Title: Proteins in extracellular vesicles from cultured mouse splenic T cells (PBS control) (1 to 155 of 621)

T cells isolated from mouse spleen were cultured for 72 h without serum and given PBS, the vehicle control for the microtubule-stabilising taxane docetaxel, which this study reports kills cancer cells in vivo by inducing non-canonical T cell cytotoxicity. Extracellular vesicles released into the medium were recovered with sepharose beads and their protein content was profiled.

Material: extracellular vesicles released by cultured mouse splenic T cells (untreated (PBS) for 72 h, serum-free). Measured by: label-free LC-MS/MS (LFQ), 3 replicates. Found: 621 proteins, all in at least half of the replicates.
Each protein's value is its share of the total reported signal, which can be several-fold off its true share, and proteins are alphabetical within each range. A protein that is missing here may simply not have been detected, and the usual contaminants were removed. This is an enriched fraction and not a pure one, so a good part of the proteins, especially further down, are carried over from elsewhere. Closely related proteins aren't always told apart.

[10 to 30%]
{"gene name": "Actb", "accession": "P60710", "name": "Actin, cytoplasmic 1", "usual location": "cytoplasm and cytoskeleton"}

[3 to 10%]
{"gene name": "Anxa6", "accession": "P14824", "protein name": "Annexin A6", "usual location": "cytoplasm and melanosome"}
{"gene name": "H4c1", "accession": "P62806", "protein name": "Histone H4", "usual location": "nucleus and chromosome"}

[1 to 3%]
{"gene": "Cfl1", "accession": "P18760", "protein": "Cofilin-1", "usual location": "nucleus and cytoplasm"}
{"gene": "Flna", "accession": "Q8BTM8", "protein": "Filamin-A", "usual location": "cytoplasm and cell cortex"}
{"gene": "Gnai2", "accession": "P08752", "protein": "Guanine nucleotide-binding protein G(i) subunit alpha-2", "usual location": "cytoplasm and cytoskeleton"}
{"gene": "H2bc4/H2bc18/H2bc9/…", "accession": "Q6ZWY9", "protein": "Histone H2B type 1-C/E/G", "usual location": "nucleus and chromosome"}
{"gene": "H3-3a/H3c2/H3c1/…", "accession": "P84244", "protein": "Histone H3.3", "usual location": "nucleus and chromosome"}
{"gene": "Hist1h2ap/Hist1h2ao/Hist1h2an/…", "accession": "C0HKE9", "protein": "Histone H2A type 1-P", "usual location": "nucleus and chromosome"}
{"gene": "Myh9", "accession": "Q8VDD5", "protein": "Myosin-9", "usual location": "cytoplasm and cytoskeleton"}
{"gene": "Pfn1", "accession": "P62962", "protein": "Profilin-1", "usual location": "cytoplasm and cytoskeleton"}
{"gene": "Ptprc", "accession": "P06800", "protein": "Receptor-type tyrosine-protein phosphatase C", "usual location": "cell membrane and membrane raft"}
{"gene": "Rap1b", "accession": "Q99JI6", "protein": "Ras-related protein Rap-1b", "usual location": "cell membrane and cytoplasm"}
{"gene": "Thy1", "accession": "P01831", "protein": "Thy-1 membrane glycoprotein", "usual location": "cell membrane"}
{"gene": "Tuba4a", "accession": "P68368", "protein": "Tubulin alpha-4A chain", "usual location": "cytoplasm and cytoskeleton"}

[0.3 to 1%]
{"symbol": "Acta1/Actc1/Actg2/…", "accession": "P68134", "name": "Actin, alpha skeletal muscle", "usual location": "cytoplasm and cytoskeleton"}
{"symbol": "Anxa11", "accession": "P97384", "name": "Annexin A11", "usual location": "cytoplasm and melanosome"}
{"symbol": "Anxa5", "accession": "P48036", "name": "Annexin A5", "usual location": ""}
{"symbol": "Cap1", "accession": "P40124", "name": "Adenylyl cyclase-associated protein 1", "usual location": "cell membrane"}
{"symbol": "Cct3", "accession": "P80318", "name": "T-complex protein 1 subunit gamma", "usual location": "cytoplasm"}
{"symbol": "Cd247", "accession": "P24161", "name": "T-cell surface glycoprotein CD3 zeta chain", "usual location": "cell membrane"}
{"symbol": "Cd3g", "accession": "P11942", "name": "T-cell surface glycoprotein CD3 gamma chain", "usual location": "membrane"}
{"symbol": "Cd5", "accession": "P13379", "name": "T-cell surface glycoprotein CD5", "usual location": "cell membrane"}
{"symbol": "Coro1a", "accession": "O89053", "name": "Coronin-1A", "usual location": "cytoplasm and cytoskeleton"}
{"symbol": "Eef1a1", "accession": "P10126", "name": "Elongation factor 1-alpha 1", "usual location": "cytoplasm and nucleus"}
{"symbol": "Eno1", "accession": "P17182", "name": "Alpha-enolase", "usual location": "cytoplasm and cell membrane"}
{"symbol": "Gapdh", "accession": "P16858", "name": "Glyceraldehyde-3-phosphate dehydrogenase", "usual location": "cytoplasm and cytosol"}
{"symbol": "H2-D1", "accession": "P01899", "name": "H-2 class I histocompatibility antigen, D-B alpha chain", "usual location": "membrane"}
{"symbol": "Hsp90ab1", "accession": "P11499", "name": "Heat shock protein HSP 90-beta", "usual location": "cytoplasm and melanosome"}
{"symbol": "Hspa8", "accession": "P63017", "name": "Heat shock cognate 71 kDa protein", "usual location": "cytoplasm and melanosome"}
{"symbol": "Lcp1", "accession": "Q61233", "name": "Plastin-2", "usual location": "cytoplasm and cytoskeleton"}
{"symbol": "Ldha", "accession": "P06151", "name": "L-lactate dehydrogenase A chain", "usual location": "cytoplasm"}
{"symbol": "Msn", "accession": "P26041", "name": "Moesin", "usual location": "cell membrane and cytoplasm"}
{"symbol": "Pkm", "accession": "P52480", "name": "Pyruvate kinase PKM", "usual location": "cytoplasm and nucleus"}
{"symbol": "Ppia", "accession": "P17742", "name": "Peptidyl-prolyl cis-trans isomerase A", "usual location": "cytoplasm and secreted"}
{"symbol": "Rab11b/Rab11a", "accession": "P46638", "name": "Ras-related protein Rab-11B", "usual location": "recycling endosome membrane and cytoplasmic vesicle"}
{"symbol": "Rab1b", "accession": "Q9D1G1", "name": "Ras-related protein Rab-1B", "usual location": "cytoplasm and membrane"}
{"symbol": "Rac2", "accession": "Q05144", "name": "Ras-related C3 botulinum toxin substrate 2", "usual location": "cytoplasm and membrane"}
{"symbol": "Spn", "accession": "P15702", "name": "Leukosialin", "usual location": "membrane and cell projection"}
{"symbol": "Tln1", "accession": "P26039", "name": "Talin-1", "usual location": "cell projection and ruffle membrane"}
{"symbol": "Tpm3", "accession": "P21107", "name": "Tropomyosin alpha-3 chain", "usual location": "cytoplasm and cytoskeleton"}
{"symbol": "Tuba1b", "accession": "P05213", "name": "Tubulin alpha-1B chain", "usual location": "cytoplasm and cytoskeleton"}
{"symbol": "Tubb5", "accession": "P99024", "name": "Tubulin beta-5 chain", "usual location": "cytoplasm and cytoskeleton"}
{"symbol": "Ywhae", "accession": "P62259", "name": "14-3-3 protein epsilon", "usual location": "nucleus and cytoplasm"}
{"symbol": "Ywhaz", "accession": "P63101", "name": "14-3-3 protein zeta/delta", "usual location": "cytoplasm and melanosome"}

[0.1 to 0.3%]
{"gene name": "Actn1", "accession": "Q7TPR4", "description": "Alpha-actinin-1", "usual location": "cytoplasm and cytoskeleton"}
{"gene name": "Actr2", "accession": "P61161", "description": "Actin-related protein 2", "usual location": "cytoplasm and cytoskeleton"}
{"gene name": "Actr3", "accession": "Q99JY9", "description": "Actin-related protein 3", "usual location": "cytoplasm and cytoskeleton"}
{"gene name": "Adgre5", "accession": "Q9Z0M6", "description": "Adhesion G protein-coupled receptor E5", "usual location": "cell membrane and secreted"}
{"gene name": "Ahcy", "accession": "P50247", "description": "Adenosylhomocysteinase", "usual location": "cytoplasm and melanosome"}
{"gene name": "Aldoa", "accession": "P05064", "description": "Fructose-bisphosphate aldolase A", "usual location": "cytoplasm and myofibril"}
{"gene name": "Anxa2", "accession": "P07356", "description": "Annexin A2", "usual location": "secreted and extracellular space"}
{"gene name": "Arf1/Arf3", "accession": "P84078", "description": "ADP-ribosylation factor 1", "usual location": "Golgi and synapse"}
{"gene name": "Arhgdia", "accession": "Q99PT1", "description": "Rho GDP-dissociation inhibitor 1", "usual location": "cytoplasm"}
{"gene name": "Arhgdib", "accession": "Q61599", "description": "Rho GDP-dissociation inhibitor 2", "usual location": "cytoplasm and cytosol"}
{"gene name": "Arpc2", "accession": "Q9CVB6", "description": "Actin-related protein 2/3 complex subunit 2", "usual location": "cytoplasm and cytoskeleton"}
{"gene name": "Arpc4", "accession": "P59999", "description": "Actin-related protein 2/3 complex subunit 4", "usual location": "cytoplasm and cytoskeleton"}
{"gene name": "Atp1a1", "accession": "Q8VDN2", "description": "Sodium/potassium-transporting ATPase subunit alpha-1", "usual location": "cell membrane and basolateral cell membrane"}
{"gene name": "Capza2", "accession": "P47754", "description": "F-actin-capping protein subunit alpha-2", "usual location": ""}
{"gene name": "Capzb", "accession": "P47757", "description": "F-actin-capping protein subunit beta", "usual location": "cytoplasm and cytoskeleton"}
{"gene name": "Cd3d", "accession": "P04235", "description": "T-cell surface glycoprotein CD3 delta chain", "usual location": "membrane"}
{"gene name": "Cd3e", "accession": "P22646", "description": "T-cell surface glycoprotein CD3 epsilon chain", "usual location": "cell membrane"}
{"gene name": "Cd48", "accession": "P18181", "description": "CD48 antigen", "usual location": "cell membrane and membrane raft"}
{"gene name": "Cd82", "accession": "P40237", "description": "CD82 antigen", "usual location": "cell membrane and cytoplasmic vesicle"}
{"gene name": "Cdc42", "accession": "P60766", "description": "Cell division control protein 42 homolog", "usual location": "cell membrane and midbody"}
{"gene name": "Clic1", "accession": "Q9Z1Q5", "description": "Chloride intracellular channel protein 1", "usual location": "nucleus and cytoplasm"}
{"gene name": "Cltc", "accession": "Q68FD5", "description": "Clathrin heavy chain 1", "usual location": "cytoplasmic vesicle membrane and membrane"}
{"gene name": "Col1a1", "accession": "P11087", "description": "Collagen alpha-1(I) chain", "usual location": "secreted and extracellular space"}
{"gene name": "Col6a2", "accession": "Q02788", "description": "Collagen alpha-2(VI) chain", "usual location": "secreted and extracellular space"}
{"gene name": "Cotl1", "accession": "Q9CQI6", "description": "Coactosin-like protein", "usual location": "cytoplasm and cytoskeleton"}
{"gene name": "Cr1l", "accession": "Q64735", "description": "Complement component receptor 1-like protein", "usual location": "membrane"}
{"gene name": "Cyfip2", "accession": "Q5SQX6", "description": "Cytoplasmic FMR1-interacting protein 2", "usual location": "cytoplasm and nucleus"}
{"gene name": "Dsp", "accession": "E9Q557", "description": "Desmoplakin", "usual location": "cell junction and desmosome"}
{"gene name": "Eef2", "accession": "P58252", "description": "Elongation factor 2", "usual location": "cytoplasm and nucleus"}
{"gene name": "Ehd3", "accession": "Q9QXY6", "description": "EH domain-containing protein 3", "usual location": "recycling endosome membrane and cell membrane"}
{"gene name": "Fermt3", "accession": "Q8K1B8", "description": "Fermitin family homolog 3", "usual location": "cell projection and podosome"}
{"gene name": "Fn1", "accession": "P11276", "description": "Fibronectin", "usual location": "secreted and extracellular space"}
{"gene name": "Ftl1", "accession": "P29391", "description": "Ferritin light chain 1", "usual location": "cytoplasm and cytoplasmic vesicle"}
{"gene name": "Gimap4", "accession": "Q99JY3", "description": "GTPase IMAP family member 4", "usual location": "cytoplasm and cytosol"}
{"gene name": "Gnb1", "accession": "P62874", "description": "Guanine nucleotide-binding protein G(I)/G(S)/G(T) subunit beta-1", "usual location": ""}
{"gene name": "Gnb2", "accession": "P62880", "description": "Guanine nucleotide-binding protein G(I)/G(S)/G(T) subunit beta-2", "usual location": "cytoplasm and perinuclear region"}
{"gene name": "Hnrnpa3", "accession": "Q8BG05", "description": "Heterogeneous nuclear ribonucleoprotein A3", "usual location": "nucleus"}
{"gene name": "Hsp90aa1", "accession": "P07901", "description": "Heat shock protein HSP 90-alpha", "usual location": "nucleus and cytoplasm"}
{"gene name": "Hspa1a/Hspa1b", "accession": "Q61696", "description": "Heat shock 70 kDa protein 1A", "usual location": "cytoplasm and nucleus"}
{"gene name": "Iqgap1", "accession": "Q9JKF1", "description": "Ras GTPase-activating-like protein IQGAP1", "usual location": "cell membrane and nucleus"}
{"gene name": "Itgal", "accession": "P24063", "description": "Integrin alpha-L", "usual location": "cell membrane"}
{"gene name": "Itgb2", "accession": "P11835", "description": "Integrin beta-2", "usual location": "cell membrane and membrane raft"}
{"gene name": "Lamc1", "accession": "P02468", "description": "Laminin subunit gamma-1", "usual location": "secreted and extracellular space"}
{"gene name": "Lck", "accession": "P06240", "description": "Proto-oncogene tyrosine-protein kinase LCK", "usual location": "cell membrane and cytoplasm"}
{"gene name": "Lmnb1", "accession": "P14733", "description": "Lamin-B1", "usual location": "nucleus"}
{"gene name": "Lsp1", "accession": "P19973", "description": "Lymphocyte-specific protein 1", "usual location": "cell membrane"}
{"gene name": "Mdh1", "accession": "P14152", "description": "Malate dehydrogenase, cytoplasmic", "usual location": "cytoplasm and cytosol"}
{"gene name": "Myh14", "accession": "Q6URW6", "description": "Myosin-14", "usual location": ""}
{"gene name": "Myl12b/Myl9", "accession": "Q3THE2", "description": "Myosin regulatory light chain 12B", "usual location": ""}
{"gene name": "Myl6", "accession": "Q60605", "description": "Myosin light polypeptide 6", "usual location": ""}
{"gene name": "Myo1g", "accession": "Q5SUA5", "description": "Unconventional myosin-Ig", "usual location": "cell membrane and cell projection"}
{"gene name": "Nme1/Nme2", "accession": "P15532", "description": "Nucleoside diphosphate kinase A", "usual location": "cytoplasm and nucleus"}
{"gene name": "Pgk1", "accession": "P09411", "description": "Phosphoglycerate kinase 1", "usual location": "cytoplasm and cytosol"}
{"gene name": "Prdx1", "accession": "P35700", "description": "Peroxiredoxin-1", "usual location": "cytoplasm"}
{"gene name": "Prdx6", "accession": "O08709", "description": "Peroxiredoxin-6", "usual location": "cytoplasm and lysosome"}
{"gene name": "Psme1", "accession": "P97371", "description": "Proteasome activator complex subunit 1", "usual location": ""}
{"gene name": "Rab6a/Rab6b", "accession": "P35279", "description": "Ras-related protein Rab-6A", "usual location": "Golgi and cytoplasmic vesicle"}
{"gene name": "Rab7a", "accession": "P51150", "description": "Ras-related protein Rab-7a", "usual location": "cytoplasmic vesicle and phagosome membrane"}
{"gene name": "Ran", "accession": "P62827", "description": "GTP-binding nuclear protein Ran", "usual location": "nucleus and cytoplasm"}
{"gene name": "Rplp2", "accession": "P99027", "description": "Large ribosomal subunit protein P2", "usual location": ""}
{"gene name": "Sri", "accession": "Q6P069", "description": "Sorcin", "usual location": "cytoplasm and sarcoplasmic reticulum membrane"}
{"gene name": "Stom", "accession": "P54116", "description": "Stomatin", "usual location": "cell membrane and cytoplasm"}
{"gene name": "Tagln2", "accession": "Q9WVA4", "description": "Transgelin-2", "usual location": ""}
{"gene name": "Tfrc", "accession": "Q62351", "description": "Transferrin receptor protein 1", "usual location": "cell membrane and melanosome"}
{"gene name": "Uba52/Rps27a/Ubb/…", "accession": "P62984", "description": "Ubiquitin-ribosomal protein eL40 fusion protein", "usual location": "cytoplasm and nucleus"}
{"gene name": "Vcl", "accession": "Q64727", "description": "Vinculin", "usual location": "cell membrane and cell junction"}
{"gene name": "Vcp", "accession": "Q01853", "description": "Transitional endoplasmic reticulum ATPase", "usual location": "cytoplasm and cytosol"}
{"gene name": "Vim", "accession": "P20152", "description": "Vimentin", "usual location": "cytoplasm and cytoskeleton"}
{"gene name": "Wdr1", "accession": "O88342", "description": "WD repeat-containing protein 1", "usual location": "cytoplasm and cytoskeleton"}

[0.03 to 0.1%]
{"gene": "Akr1b1", "accession": "P45376", "description": "Aldo-keto reductase family 1 member B1", "usual location": "cytoplasm"}
{"gene": "Arpc1b", "accession": "Q9WV32", "description": "Actin-related protein 2/3 complex subunit 1B", "usual location": "cytoplasm and cytoskeleton"}
{"gene": "Cct2", "accession": "P80314", "description": "T-complex protein 1 subunit beta", "usual location": "cytoplasm"}
{"gene": "Cct8", "accession": "P42932", "description": "T-complex protein 1 subunit theta", "usual location": "cytoplasm and cytoskeleton"}
{"gene": "Cd47", "accession": "Q61735", "description": "Leukocyte surface antigen CD47", "usual location": "cell membrane"}
{"gene": "Cd6", "accession": "Q61003", "description": "T-cell differentiation antigen CD6", "usual location": "cell membrane"}
{"gene": "Cnp", "accession": "P16330", "description": "2',3'-cyclic-nucleotide 3'-phosphodiesterase", "usual location": "membrane and melanosome"}
{"gene": "Col2a1", "accession": "P28481", "description": "Collagen alpha-1(II) chain", "usual location": "secreted and extracellular space"}
{"gene": "Eif4a1", "accession": "P60843", "description": "Eukaryotic initiation factor 4A-I", "usual location": "cytoplasm and perinuclear region"}
{"gene": "Emb", "accession": "P21995", "description": "Embigin", "usual location": "cell membrane and synapse"}
{"gene": "Epb42", "accession": "P49222", "description": "Protein 4.2", "usual location": "cell membrane and cytoplasm"}
{"gene": "Fth1", "accession": "P09528", "description": "Ferritin heavy chain", "usual location": "cytoplasm and cytoplasmic vesicle"}
{"gene": "Hnrnpa2b1", "accession": "O88569", "description": "Heterogeneous nuclear ribonucleoproteins A2/B1", "usual location": "nucleus and nucleoplasm"}
{"gene": "Hnrnpk", "accession": "P61979", "description": "Heterogeneous nuclear ribonucleoprotein K", "usual location": "cytoplasm and nucleus"}
{"gene": "Ilk", "accession": "O55222", "description": "Scaffold protein ILK", "usual location": "cell junction and focal adhesion"}
{"gene": "Itgb1", "accession": "P09055", "description": "Integrin beta-1", "usual location": "cell membrane and cell projection"}
{"gene": "Jup", "accession": "Q02257", "description": "Junction plakoglobin", "usual location": "cell junction and adherens junction"}
{"gene": "Mdh2", "accession": "P08249", "description": "Malate dehydrogenase, mitochondrial", "usual location": "mitochondrion"}
{"gene": "P01852", "accession": "P01852", "description": "T-cell receptor beta-1 chain C region", "usual location": "membrane"}
{"gene": "Pdcd6", "accession": "P12815", "description": "Programmed cell death protein 6", "usual location": "endoplasmic reticulum and cytoplasmic vesicle"}
{"gene": "Pdcd6ip", "accession": "Q9WU78", "description": "Programmed cell death 6-interacting protein", "usual location": "cytoplasm and cytosol"}
{"gene": "Prkcb", "accession": "P68404", "description": "Protein kinase C beta type", "usual location": "cytoplasm and nucleus"}
{"gene": "Psme2", "accession": "P97372", "description": "Proteasome activator complex subunit 2", "usual location": ""}
{"gene": "Rab14", "accession": "Q91V41", "description": "Ras-related protein Rab-14", "usual location": "recycling endosome and early endosome membrane"}
{"gene": "Rab2a/Rab2b", "accession": "P53994", "description": "Ras-related protein Rab-2A", "usual location": "endoplasmic reticulum and melanosome"}
{"gene": "Rab5c", "accession": "P35278", "description": "Ras-related protein Rab-5C", "usual location": "cell membrane and early endosome membrane"}
{"gene": "Rack1", "accession": "P68040", "description": "Small ribosomal subunit protein RACK1", "usual location": "cell membrane and cytoplasm"}
{"gene": "Rhoa/Rhoc", "accession": "Q9QUI0", "description": "Transforming protein RhoA", "usual location": "cell membrane and cytoplasm"}
{"gene": "Rps3", "accession": "P62908", "description": "Small ribosomal subunit protein uS3", "usual location": "cytoplasm and nucleus"}
{"gene": "Rps4x", "accession": "P62702", "description": "Small ribosomal subunit protein eS4", "usual location": "cytoplasm and nucleus"}
{"gene": "Selplg", "accession": "Q62170", "description": "P-selectin glycoprotein ligand 1", "usual location": "cell membrane"}
{"gene": "Slc2a1", "accession": "P17809", "description": "Solute carrier family 2, facilitated glucose transporter member 1", "usual location": "cell membrane and photoreceptor inner segment"}
{"gene": "Slc44a2", "accession": "Q8BY89", "description": "Choline transporter-like protein 2", "usual location": "cell membrane and mitochondrion"}
{"gene": "Sptan1", "accession": "P16546", "description": "Spectrin alpha chain, non-erythrocytic 1", "usual location": "cytoplasm and cytoskeleton"}
{"gene": "Sptbn1", "accession": "Q62261", "description": "Spectrin beta chain, non-erythrocytic 1", "usual location": "cytoplasm and cytoskeleton"}
{"gene": "Tcp1", "accession": "P11983", "description": "T-complex protein 1 subunit alpha", "usual location": "cytoplasm and cytosol"}
{"gene": "Tgfbi", "accession": "P82198", "description": "Transforming growth factor-beta-induced protein ig-h3", "usual location": "secreted and extracellular space"}
{"gene": "Tkt", "accession": "P40142", "description": "Transketolase", "usual location": ""}
{"gene": "Trac", "accession": "P01849", "description": "T-cell receptor alpha chain constant", "usual location": "cell membrane"}
{"gene": "Tubb4b", "accession": "P68372", "description": "Tubulin beta-4B chain", "usual location": "cytoplasm and cytoskeleton"}
{"gene": "Uba1", "accession": "Q02053", "description": "Ubiquitin-like modifier-activating enzyme 1", "usual location": "cytoplasm and mitochondrion"}

Values are each protein's share of the total measured intensity in the sample, not absolute amounts. Beyond actin, annexins and histones, the top of the list carries T-cell surface proteins such as Thy-1, CD45 (Ptprc), leukosialin, CD5 and the CD3 zeta and gamma chains, so the vesicles reflect their lymphocyte origin. Abundant histones suggest that material from dying cells is co-isolated along with the vesicles.